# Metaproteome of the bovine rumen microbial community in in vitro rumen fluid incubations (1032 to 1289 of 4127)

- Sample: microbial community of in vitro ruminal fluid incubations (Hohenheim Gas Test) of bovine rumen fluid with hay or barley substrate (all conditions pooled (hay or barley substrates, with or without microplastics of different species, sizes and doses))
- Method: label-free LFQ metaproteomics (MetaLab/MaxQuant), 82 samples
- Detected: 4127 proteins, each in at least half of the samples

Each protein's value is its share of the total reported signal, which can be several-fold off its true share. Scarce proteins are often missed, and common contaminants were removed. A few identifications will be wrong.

| gene or accession | description | abundance (%) | detected in |
| --- | --- | --- | --- |
| MGYG000292464_00084 | hypothetical protein | 0.019 | 80/82 |
| MGYG000294162_01173 | Fumarate hydratase class I, aerobic | 0.019 | 79/82 |
| MGYG000294679_02625 | 5-dehydro-2-deoxygluconokinase | 0.019 | 74/82 |
| MGYG000293561_00072 | 50S ribosomal protein L19 | 0.019 | 63/82 |
| MGYG000290966_01306 | ABC transporter periplasmic-binding protein YtfQ | 0.019 | 77/82 |
| MGYG000294787_02262 | hypothetical protein | 0.019 | 71/82 |
| MGYG000290460_01706 | DNA-binding protein HU | 0.019 | 65/82 |
| MGYG000294011_02495 | Oligosaccharides import ATP-binding protein MsmX | 0.019 | 80/82 |
| MGYG000292976_00984 | L(+)-tartrate dehydratase subunit alpha | 0.019 | 53/82 |
| MGYG000293162_01749 | hypothetical protein | 0.019 | 80/82 |
| MGYG000290789_00261 | DNA-directed RNA polymerase subunit beta | 0.019 | 70/82 |
| MGYG000293721_01083 | O-acetyl-L-homoserine sulfhydrylase | 0.019 | 79/82 |
| MGYG000290230_00485 | Putative K(+)-stimulated pyrophosphate-energized sodium pump | 0.019 | 77/82 |
| MGYG000294791_00524 | hypothetical protein | 0.019 | 80/82 |
| MGYG000292100_01660 | Polyol:NADP oxidoreductase | 0.019 | 81/82 |
| MGYG000290824_01254 | hypothetical protein | 0.019 | 77/82 |
| MGYG000295206_02012 | DNA-binding protein HU | 0.019 | 51/82 |
| MGYG000290283_00159 | Elongation factor G | 0.019 | 71/82 |
| MGYG000292142_00238 | Methylmalonyl-CoA mutase | 0.019 | 70/82 |
| MGYG000293625_02441 | Oxaloacetate decarboxylase alpha chain | 0.019 | 80/82 |
| MGYG000291154_00390 | NAD(P)H-quinone oxidoreductase subunit I, chloroplastic | 0.019 | 74/82 |
| MGYG000292302_01289 | putative D,D-dipeptide-binding periplasmic protein DdpA | 0.018 | 71/82 |
| MGYG000290240_00546 | TonB-dependent receptor SusC | 0.018 | 64/82 |
| MGYG000290966_00104 | 50S ribosomal protein L3 | 0.018 | 82/82 |
| MGYG000292730_00698 | Outer membrane protein A | 0.018 | 78/82 |
| MGYG000294290_01804 | TonB-dependent receptor P26 | 0.018 | 76/82 |
| MGYG000290789_01589 | Pyruvate:ferredoxin oxidoreductase | 0.018 | 41/82 |
| MGYG000295133_00472 | Fumarate hydratase class I, aerobic | 0.018 | 79/82 |
| MGYG000292808_01682 | hypothetical protein | 0.018 | 73/82 |
| MGYG000292865_00528 | TonB-dependent receptor SusC | 0.018 | 77/82 |
| MGYG000290113_01862 | Na(+)-translocating NADH-quinone reductase subunit B | 0.018 | 82/82 |
| MGYG000295297_00951 | hypothetical protein | 0.018 | 70/82 |
| MGYG000294711_02284 | hypothetical protein | 0.018 | 76/82 |
| MGYG000290500_01383 | Cellulose 1,4-beta-cellobiosidase (reducing end) CelS | 0.018 | 45/82 |
| MGYG000292008_00229 | hypothetical protein | 0.018 | 43/82 |
| MGYG000293670_02620 | Elongation factor Tu | 0.018 | 64/82 |
| MGYG000292008_01601 | 30S ribosomal protein S19 | 0.018 | 45/82 |
| MGYG000292500_00939 | 30S ribosomal protein S3 | 0.018 | 74/82 |
| MGYG000290283_01818 | hypothetical protein | 0.018 | 74/82 |
| MGYG000294568_01476 | hypothetical protein | 0.018 | 78/82 |
| MGYG000291805_01372 | hypothetical protein | 0.018 | 80/82 |
| MGYG000290595_01333 | Carboxynorspermidine synthase | 0.018 | 78/82 |
| MGYG000291456_01337 | Elongation factor G | 0.018 | 67/82 |
| MGYG000290646_01139 | Ribosome hibernation promotion factor | 0.018 | 46/82 |
| MGYG000290819_00211 | Pyruvate:ferredoxin oxidoreductase | 0.018 | 70/82 |
| MGYG000291278_01536 | Elongation factor Tu | 0.018 | 61/82 |
| MGYG000290593_00791 | putative protein | 0.018 | 80/82 |
| MGYG000290993_01512 | 30S ribosomal protein S12 | 0.018 | 64/82 |
| MGYG000295379_01791 | 30S ribosomal protein S3 | 0.018 | 77/82 |
| MGYG000292820_00707 | Pyruvate kinase | 0.018 | 59/82 |
| MGYG000290679_01467 | NADP-specific glutamate dehydrogenase | 0.018 | 79/82 |
| MGYG000295526_00206 | Outer membrane porin PhoE | 0.018 | 75/82 |
| MGYG000291624_01835 | hypothetical protein | 0.018 | 74/82 |
| MGYG000291352_00291 | Phosphoglycerate kinase | 0.018 | 73/82 |
| MGYG000293961_01693 | Glyceraldehyde-3-phosphate dehydrogenase | 0.018 | 79/82 |
| MGYG000293119_00729 | hypothetical protein | 0.018 | 80/82 |
| MGYG000293760_01158 | 30S ribosomal protein S1 | 0.018 | 68/82 |
| MGYG000292008_01573 | 50S ribosomal protein L13 | 0.018 | 65/82 |
| MGYG000294391_00118 | hypothetical protein | 0.018 | 72/82 |
| MGYG000292132_01746 | hypothetical protein | 0.018 | 73/82 |
| MGYG000292501_00570 | 50S ribosomal protein L7/L12 | 0.018 | 45/82 |
| MGYG000291274_01517 | Serine hydroxymethyltransferase | 0.018 | 70/82 |
| MGYG000290532_00621 | Membrane lipoprotein TmpC | 0.018 | 72/82 |
| MGYG000291507_02178 | hypothetical protein | 0.018 | 42/82 |
| MGYG000293506_00875 | hypothetical protein | 0.018 | 73/82 |
| MGYG000291655_00962 | Glycerol kinase | 0.018 | 59/82 |
| MGYG000293960_00489 | hypothetical protein | 0.018 | 63/82 |
| MGYG000290252_00679 | TonB-dependent receptor P3 | 0.018 | 74/82 |
| MGYG000293131_01919 | Erythronate-4-phosphate dehydrogenase | 0.018 | 61/82 |
| MGYG000294806_00290 | Pyruvate:ferredoxin oxidoreductase | 0.018 | 76/82 |
| MGYG000291730_02750 | TonB-dependent receptor P3 | 0.018 | 51/82 |
| MGYG000292704_00535 | hypothetical protein | 0.018 | 82/82 |
| MGYG000294652_02250 | 50S ribosomal protein L10 | 0.018 | 57/82 |
| MGYG000294652_01125 | 50S ribosomal protein L6 | 0.018 | 70/82 |
| MGYG000291675_01865 | hypothetical protein | 0.018 | 76/82 |
| MGYG000294952_01367 | Oxaloacetate decarboxylase alpha chain | 0.018 | 76/82 |
| MGYG000290891_01311 | S-adenosylmethionine synthase | 0.018 | 75/82 |
| MGYG000292322_01453 | hypothetical protein | 0.018 | 81/82 |
| MGYG000293481_01255 | hypothetical protein | 0.018 | 78/82 |
| MGYG000291574_02186 | hypothetical protein | 0.018 | 74/82 |
| MGYG000293086_02072 | hypothetical protein | 0.018 | 77/82 |
| MGYG000294243_01833 | Aldehyde oxidoreductase | 0.018 | 72/82 |
| MGYG000293199_00472 | hypothetical protein | 0.018 | 76/82 |
| MGYG000292442_00397 | Glycogen synthase | 0.018 | 72/82 |
| MGYG000291763_01287 | 30S ribosomal protein S7 | 0.017 | 77/82 |
| MGYG000294652_01468 | Formate acetyltransferase | 0.017 | 63/82 |
| MGYG000294110_01289 | Starch-binding protein SusD | 0.017 | 76/82 |
| MGYG000294555_01613 | Succinyl-CoA:coenzyme A transferase | 0.017 | 65/82 |
| MGYG000294652_02240 | Elongation factor G | 0.017 | 66/82 |
| MGYG000290283_01201 | hypothetical protein | 0.017 | 76/82 |
| MGYG000290641_00298 | Pyruvate:ferredoxin oxidoreductase | 0.017 | 66/82 |
| MGYG000292904_01172 | hypothetical protein | 0.017 | 56/82 |
| MGYG000293820_00458 | 50S ribosomal protein L5 | 0.017 | 63/82 |
| MGYG000290858_02257 | Phosphoenolpyruvate carboxykinase (ATP) | 0.017 | 61/82 |
| MGYG000293806_01042 | hypothetical protein | 0.017 | 69/82 |
| MGYG000294658_01188 | Fructose import binding protein FruE | 0.017 | 61/82 |
| MGYG000290667_01537 | Glyceraldehyde-3-phosphate dehydrogenase | 0.017 | 81/82 |
| MGYG000293999_02158 | S-adenosylmethionine synthase | 0.017 | 79/82 |
| MGYG000294566_01897 | 30S ribosomal protein S4 | 0.017 | 50/82 |
| MGYG000290726_00154 | 2-aminoadipate transaminase | 0.017 | 77/82 |
| MGYG000294364_01744 | hypothetical protein | 0.017 | 80/82 |
| MGYG000295462_01173 | Efflux pump membrane transporter BepE | 0.017 | 75/82 |
| MGYG000293625_02671 | Pyruvate:ferredoxin oxidoreductase | 0.017 | 72/82 |
| MGYG000290389_01811 | 30S ribosomal protein S9 | 0.017 | 71/82 |
| MGYG000292555_00653 | 30S ribosomal protein S4 | 0.017 | 53/82 |
| MGYG000290646_02813 | 50S ribosomal protein L15 | 0.017 | 60/82 |
| MGYG000290797_01690 | ATP synthase subunit c | 0.017 | 80/82 |
| MGYG000291518_01083 | 30S Ribosomal protein S1 | 0.017 | 62/82 |
| MGYG000292704_01637 | hypothetical protein | 0.017 | 80/82 |
| MGYG000294742_01173 | Glycogen biosynthesis protein GlgD | 0.017 | 70/82 |
| MGYG000290488_00387 | ATP synthase subunit alpha | 0.017 | 62/82 |
| MGYG000294314_01310 | TonB-dependent receptor P26 | 0.017 | 73/82 |
| MGYG000293754_00612 | O-acetylserine sulfhydrylase | 0.017 | 76/82 |
| MGYG000291996_00869 | Pyruvate:ferredoxin oxidoreductase | 0.017 | 69/82 |
| MGYG000294774_00789 | 50S ribosomal protein L10 | 0.017 | 69/82 |
| MGYG000290476_00583 | DNA-directed RNA polymerase subunit alpha | 0.017 | 55/82 |
| MGYG000292665_01639 | TonB-dependent receptor SusC | 0.017 | 82/82 |
| MGYG000294626_01387 | Oligosaccharides import ATP-binding protein MsmX | 0.017 | 65/82 |
| MGYG000291507_01946 | 50S ribosomal protein L2 | 0.017 | 46/82 |
| MGYG000292820_00280 | Triosephosphate isomerase | 0.017 | 74/82 |
| MGYG000292549_01370 | hypothetical protein | 0.017 | 68/82 |
| MGYG000291019_00790 | 30S ribosomal protein S3 | 0.017 | 79/82 |
| MGYG000291894_00986 | DNA-binding protein HU | 0.017 | 66/82 |
| MGYG000292008_01981 | 50S ribosomal protein L1 | 0.017 | 68/82 |
| MGYG000291689_00078 | 30S ribosomal protein S15 | 0.017 | 73/82 |
| MGYG000292388_01056 | 2,3-bisphosphoglycerate-dependent phosphoglycerate mutase | 0.017 | 44/82 |
| MGYG000295266_00115 | hypothetical protein | 0.017 | 71/82 |
| MGYG000294065_01132 | Sulfate adenylyltransferase | 0.017 | 72/82 |
| MGYG000293013_02139 | Tyrosine--tRNA ligase | 0.017 | 82/82 |
| MGYG000295451_00238 | Inner membrane protein YqiK | 0.017 | 77/82 |
| MGYG000290420_01609 | hypothetical protein | 0.017 | 61/82 |
| MGYG000291563_02527 | GTP-sensing transcriptional pleiotropic repressor CodY | 0.017 | 63/82 |
| MGYG000295178_02528 | hypothetical protein | 0.017 | 78/82 |
| MGYG000295052_01456 | hypothetical protein | 0.017 | 41/82 |
| MGYG000294583_00305 | Leucine--tRNA ligase | 0.017 | 72/82 |
| MGYG000294500_01115 | UDP-N-acetylglucosamine--peptide N-acetylglucosaminyltransferase GtfA subunit | 0.017 | 76/82 |
| MGYG000295297_01422 | hypothetical protein | 0.017 | 48/82 |
| MGYG000290312_01454 | Na(+)-translocating NADH-quinone reductase subunit A | 0.017 | 80/82 |
| MGYG000292761_00818 | Caffeyl-CoA reductase-Etf complex subunit CarD | 0.017 | 76/82 |
| MGYG000291846_00739 | 30S ribosomal protein S5 | 0.017 | 72/82 |
| MGYG000293842_00178 | Chemotaxis protein CheY | 0.017 | 52/82 |
| MGYG000292971_00153 | Acetylene hydratase | 0.017 | 61/82 |
| MGYG000295002_02368 | TonB-dependent receptor P3 | 0.017 | 80/82 |
| MGYG000290885_00965 | Triosephosphate isomerase | 0.017 | 45/82 |
| MGYG000294316_00051 | 50S ribosomal protein L7/L12 | 0.017 | 76/82 |
| MGYG000295526_00207 | Outer membrane porin PhoE | 0.017 | 78/82 |
| MGYG000295398_01564 | Pyruvate:ferredoxin oxidoreductase | 0.017 | 80/82 |
| MGYG000295552_00643 | 3-[(3aS,4S,7aS)-7a-methyl-1,5-dioxo-octahydro-1H-inden-4-yl]propanoyl:CoA ligase | 0.017 | 79/82 |
| MGYG000291662_00938 | Flagellar filament outer layer protein | 0.017 | 68/82 |
| MGYG000292965_01208 | Outer membrane protein 40 | 0.016 | 76/82 |
| MGYG000294229_00825 | SusD-like protein P2 | 0.016 | 81/82 |
| MGYG000294658_00964 | Formate acetyltransferase | 0.016 | 55/82 |
| MGYG000294097_02520 | hypothetical protein | 0.016 | 71/82 |
| MGYG000292331_02034 | Peptidoglycan-associated lipoprotein | 0.016 | 79/82 |
| MGYG000291292_00934 | hypothetical protein | 0.016 | 79/82 |
| MGYG000292780_01575 | Phosphoenolpyruvate carboxykinase (ATP) | 0.016 | 81/82 |
| MGYG000290566_01535 | Outer membrane porin protein | 0.016 | 68/82 |
| MGYG000290500_02104 | hypothetical protein | 0.016 | 42/82 |
| MGYG000290479_00557 | TonB-dependent receptor P3 | 0.016 | 55/82 |
| MGYG000294742_01852 | Sucrose-6-phosphate hydrolase | 0.016 | 70/82 |
| MGYG000295200_00770 | Caffeyl-CoA reductase-Etf complex subunit CarD | 0.016 | 64/82 |
| MGYG000295525_01883 | hypothetical protein | 0.016 | 72/82 |
| MGYG000290620_00255 | Acetyl-CoA acetyltransferase | 0.016 | 71/82 |
| MGYG000294167_02735 | Cell division coordinator CpoB | 0.016 | 49/82 |
| MGYG000293842_00340 | Phosphate acetyltransferase | 0.016 | 79/82 |
| MGYG000295214_00892 | hypothetical protein | 0.016 | 75/82 |
| MGYG000294741_01278 | Acetyl-CoA acetyltransferase | 0.016 | 75/82 |
| MGYG000290664_01938 | Formate acetyltransferase | 0.016 | 62/82 |
| MGYG000290810_01624 | DNA-directed RNA polymerase subunit beta | 0.016 | 71/82 |
| MGYG000294565_02499 | NAD(P)-specific glutamate dehydrogenase | 0.016 | 70/82 |
| MGYG000291929_00492 | Glyceraldehyde-3-phosphate dehydrogenase | 0.016 | 77/82 |
| MGYG000294328_00929 | hypothetical protein | 0.016 | 49/82 |
| MGYG000293199_00149 | Glucose-6-phosphate isomerase | 0.016 | 75/82 |
| MGYG000292205_00659 | Twitching mobility protein | 0.016 | 51/82 |
| MGYG000292631_00596 | hypothetical protein | 0.016 | 72/82 |
| MGYG000290864_00030 | Fructose import binding protein FruE | 0.016 | 47/82 |
| MGYG000292940_00536 | hypothetical protein | 0.016 | 81/82 |
| MGYG000291574_02288 | hypothetical protein | 0.016 | 53/82 |
| MGYG000295273_02070 | Macrolide export protein MacA | 0.016 | 76/82 |
| MGYG000295297_02237 | Triosephosphate isomerase | 0.016 | 75/82 |
| MGYG000291574_03041 | DNA-binding protein HU 1 | 0.016 | 71/82 |
| MGYG000290646_01858 | 30S ribosomal protein S15 | 0.016 | 41/82 |
| MGYG000293790_01874 | Tol-Pal system protein TolQ | 0.016 | 71/82 |
| MGYG000292581_00184 | Sporulation initiation inhibitor protein Soj | 0.016 | 76/82 |
| MGYG000290951_01722 | Triosephosphate isomerase | 0.016 | 58/82 |
| MGYG000290476_02251 | Aspartate ammonia-lyase | 0.016 | 54/82 |
| MGYG000290483_00173 | 60 kDa chaperonin | 0.016 | 79/82 |
| MGYG000292542_01296 | Pyruvate, phosphate dikinase | 0.016 | 71/82 |
| MGYG000292876_01228 | PTS system mannose-specific EIIAB component | 0.016 | 71/82 |
| MGYG000292930_01315 | Aspartate/prephenate aminotransferase | 0.016 | 76/82 |
| MGYG000293726_00708 | hypothetical protein | 0.016 | 65/82 |
| MGYG000292581_02547 | Pyruvate:ferredoxin oxidoreductase | 0.016 | 58/82 |
| MGYG000290397_00500 | Altronate oxidoreductase | 0.016 | 79/82 |
| MGYG000293086_01597 | hypothetical protein | 0.016 | 74/82 |
| MGYG000294570_00152 | Asparagine--tRNA ligase | 0.016 | 79/82 |
| MGYG000292930_01321 | hypothetical protein | 0.016 | 64/82 |
| MGYG000290410_00626 | Multiple sugar-binding periplasmic receptor ChvE | 0.016 | 64/82 |
| MGYG000294095_02529 | Acyl-CoA dehydrogenase, short-chain specific | 0.016 | 68/82 |
| MGYG000291574_01888 | hypothetical protein | 0.016 | 71/82 |
| MGYG000294774_00880 | 3-oxoacyl-[acyl-carrier-protein] synthase 2 | 0.016 | 81/82 |
| MGYG000292193_02836 | hypothetical protein | 0.016 | 66/82 |
| MGYG000293720_00568 | Glyceraldehyde-3-phosphate dehydrogenase | 0.016 | 82/82 |
| MGYG000290436_01347 | Sodium-dependent dicarboxylate transporter SdcS | 0.016 | 81/82 |
| MGYG000294065_00333 | ATP synthase subunit alpha | 0.016 | 76/82 |
| MGYG000290632_01392 | Ketol-acid reductoisomerase (NADP(+)) | 0.016 | 78/82 |
| MGYG000295362_00801 | Elongation factor Tu | 0.016 | 79/82 |
| MGYG000290862_01714 | Outer membrane porin PhoE | 0.016 | 70/82 |
| MGYG000292008_02072 | Bifunctional purine biosynthesis protein PurH | 0.015 | 78/82 |
| MGYG000293533_01471 | hypothetical protein | 0.015 | 81/82 |
| MGYG000291995_01873 | Elongation factor Tu 2 | 0.015 | 82/82 |
| MGYG000291877_01619 | 50S ribosomal protein L5 | 0.015 | 66/82 |
| MGYG000294535_00018 | hypothetical protein | 0.015 | 43/82 |
| MGYG000295245_01749 | Pyruvate, phosphate dikinase | 0.015 | 71/82 |
| MGYG000293639_00671 | Elongation factor Tu | 0.015 | 82/82 |
| MGYG000294878_01623 | TonB-dependent receptor P3 | 0.015 | 81/82 |
| MGYG000295273_00506 | UDP-glucose 6-dehydrogenase TuaD | 0.015 | 73/82 |
| MGYG000291243_02398 | SusD-like protein P2 | 0.015 | 65/82 |
| MGYG000292100_00500 | TonB-dependent receptor P3 | 0.015 | 77/82 |
| MGYG000292061_00120 | Fructose-bisphosphate aldolase | 0.015 | 59/82 |
| MGYG000290359_02273 | 5-dehydro-2-deoxygluconokinase | 0.015 | 63/82 |
| MGYG000290071_01772 | hypothetical protein | 0.015 | 74/82 |
| MGYG000294565_01942 | Elongation factor Ts | 0.015 | 81/82 |
| MGYG000291343_00084 | Elongation factor G | 0.015 | 81/82 |
| MGYG000291243_00087 | 30S ribosomal protein S1 | 0.015 | 74/82 |
| MGYG000293908_01915 | Serine hydroxymethyltransferase | 0.015 | 70/82 |
| MGYG000292068_00884 | Outer membrane protein 40 | 0.015 | 70/82 |
| MGYG000293253_01767 | 50S ribosomal protein L13 | 0.015 | 65/82 |
| MGYG000295317_01642 | TonB-dependent receptor P3 | 0.015 | 45/82 |
| MGYG000294952_02010 | hypothetical protein | 0.015 | 44/82 |
| MGYG000293788_00128 | Glycine--tRNA ligase | 0.015 | 75/82 |
| MGYG000290646_02614 | Chaperone protein DnaK | 0.015 | 47/82 |
| MGYG000291154_01137 | Glucosamine-6-phosphate deaminase | 0.015 | 73/82 |
| MGYG000293842_00462 | Phosphoserine aminotransferase | 0.015 | 79/82 |
| MGYG000295568_01660 | 50S ribosomal protein L1 | 0.015 | 74/82 |
| MGYG000291624_00913 | Ribonuclease Y | 0.015 | 74/82 |
| MGYG000290476_00558 | 50S ribosomal protein L23 | 0.015 | 57/82 |
| MGYG000291844_00518 | Outer membrane protein 40 | 0.015 | 80/82 |
| MGYG000290667_00642 | 50S ribosomal protein L7/L12 | 0.015 | 68/82 |
| MGYG000292556_01069 | Acryloyl-CoA reductase electron transfer subunit gamma | 0.015 | 57/82 |
| MGYG000290261_01795 | hypothetical protein | 0.015 | 74/82 |
| MGYG000290479_01316 | Phenylacetate-coenzyme A ligase | 0.015 | 78/82 |
| MGYG000290800_00719 | Rubrerythrin-1 | 0.015 | 76/82 |
| MGYG000292984_01586 | Phosphoglucomutase | 0.015 | 80/82 |
| MGYG000290040_00624 | Methylmalonyl-CoA mutase | 0.015 | 67/82 |
| MGYG000290476_01209 | hypothetical protein | 0.015 | 43/82 |
| MGYG000291507_01948 | 50S ribosomal protein L4 | 0.015 | 44/82 |
| MGYG000293842_00604 | 50S ribosomal protein L13 | 0.015 | 42/82 |
| MGYG000295184_01535 | Glyceraldehyde-3-phosphate dehydrogenase | 0.015 | 81/82 |
| MGYG000293345_01133 | 30S ribosomal protein S13 | 0.015 | 60/82 |
| MGYG000292008_01593 | 50S ribosomal protein L5 | 0.015 | 58/82 |
| MGYG000294555_00018 | hypothetical protein | 0.015 | 73/82 |
| MGYG000292984_00976 | 50S ribosomal protein L15 | 0.015 | 44/82 |
| MGYG000292585_00445 | Outer membrane protein A | 0.015 | 72/82 |
| MGYG000294203_01791 | Chaperone protein DnaK | 0.015 | 79/82 |
| MGYG000293842_00761 | Multiple sugar-binding periplasmic receptor ChvE | 0.015 | 75/82 |
| MGYG000294641_00246 | Pyruvate:ferredoxin oxidoreductase | 0.015 | 76/82 |
| MGYG000293162_01980 | putative protein | 0.015 | 74/82 |
| MGYG000292626_01005 | C4-dicarboxylate-binding periplasmic protein DctP | 0.015 | 78/82 |